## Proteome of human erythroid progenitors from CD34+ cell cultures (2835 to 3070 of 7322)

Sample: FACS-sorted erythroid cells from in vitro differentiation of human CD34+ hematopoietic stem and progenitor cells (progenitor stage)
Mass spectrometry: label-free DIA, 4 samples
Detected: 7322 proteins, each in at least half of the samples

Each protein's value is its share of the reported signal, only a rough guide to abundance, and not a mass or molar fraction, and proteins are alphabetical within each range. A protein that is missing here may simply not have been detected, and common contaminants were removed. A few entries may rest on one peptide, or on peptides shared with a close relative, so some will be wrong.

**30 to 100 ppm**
AARS2
ABCB7
ABCF3
ACBD3
ADI1
ADPGK
AHCYL1
AMMECR1
APIP
ARHGAP23
ARHGEF7
ARL3
ARPC1A
ARRB1
ATF1
ATP2B1
ATP6AP2
B3GNTL1
B4GALT1
BCAT2
BCKDHB
BIN2
BLOC1S2
BOD1L1
C11orf68
C1orf174
C3
CCDC134
CCDC43
CCDC47
CCDC86
CCDC9
CD81
CDC123
CDC16
CDK7
CELF1
CFAP298
CHP1
CHRAC1
COMMD8
COQ8A
CPNE8
CRNKL1
CTDP1
CWF19L1
DCTN4
DDX49
DENND10
DHRS4
DIDO1
DYNC1LI2
EED
EHD4
EIPR1
ELOVL5
EMC4
EMC6
ERAP2
ERF
ERGIC1
ERI3
ETHE1
EXOC3
FAHD2A
FAR1
FCGR2A
FKBP15
FMR1
FOXRED1
GBA1
GCSAML
GEMIN4
GINS3
GLB1
GLT8D1
GMPPA
GPATCH4
GRAP2
GSDMD
GSK3A
GUK1
HDHD2
HGS
HIGD2A
HLA-DQB1
HPCAL1
HPGDS
IMP4
INTS13
ISCU
KIF11
KIF14
KLC1
KRI1
KSR1
LAS1L
LBH
LEPR
LGALS8
LLPH
LRWD1
LYRM4
LZTFL1
MAEA
MATN2
MCRIP1
MDC1
MEAF6
METTL1
MGAT3
MIEF1
MMUT
MRI1
MRPL27
MRPL28
MRPL48
MRPS12
MRPS18A
MRPS24
MRPS5
MRPS9
MTHFR
MTPAP
NCBP3
NDUFB8
NDUFB9
NELFE
NEUROG3
NOC4L
NSL1
NUDT2
OARD1
OSBPL8
OVCA2
PAFAH1B2
PARD3
PCLAF
PDCD11
PDCL
PDE4DIP
PDIA5
PDK3
PDLIM5
PET117
PGK2
PIGK
PIGT
PIK3AP1
PISD
PLBD2
PNKP
POLD2
POLR1A
POLR1B
POLR2J
POLR2K
PPIL2
PPM1A
PPP2R5D
PPP2R5E
PPP6R3
PRKRA
PSME3IP1
PTGES2
PURB
QNG1
QTRT1
RAB11FIP1
RAB9A
RBM33
RBM7
RHOT1
RMI2
RNASE3
ROCK2
RPRD1A
RPS19BP1
RSF1
RTF2
RUNX1
SAMSN1
SCYL1
SCYL2
SETX
SF3B4
SF3B5
SFXN3
SFXN4
SGPP1
SHMT1
SHPRH
SLC25A15
SPAG9
SPECC1
SRP19
STRN
STX11
STX4
SULT1A3/SULT1A4/SULT1A1
SUZ12
TBC1D5
TBK1
TBL2
TGFB1
THEM6
THEMIS2
TMED1
TMEM167A
TMEM184C
TMEM192
TMEM245
TMEM30A
TNKS1BP1
TOM1
TOMM34
TP53RK
TRMT1
TSPAN14
TTC4
TUBGCP3
UAP1
UBE2R2
UHRF1
UQCC2
VAV3
VPS26B
WAS
WDR3
WDR33
WDR46
YTHDC2
ZCCHC10
ZFAND6
ZNF638
ZW10